Title: Gallus gallus UFM1 (Ubiquitin-fold modifier 1)

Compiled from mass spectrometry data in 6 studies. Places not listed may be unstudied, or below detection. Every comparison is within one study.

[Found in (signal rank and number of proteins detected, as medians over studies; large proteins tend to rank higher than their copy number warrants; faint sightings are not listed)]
- brain [#1100 of 6300 (1 study)]
- DT40 cells [#1200 of 6100 (1 study)]
- liver [#1400 of 5300 (1 study)]
- midbrain [#1800 of 5800 (1 study)]
- bursa of Fabricius (Gallus gallus with Reticuloendotheliosis virus) [#3000 of 5600 (1 study)]

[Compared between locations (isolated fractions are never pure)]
- Gallus gallus embryo cells | migrasomes (collagen) vs cell body | 1.4-fold lower (n=3)
- Gallus gallus embryo cells | migrasomes (trypsin) vs cell body | 1.5-fold lower (n=2)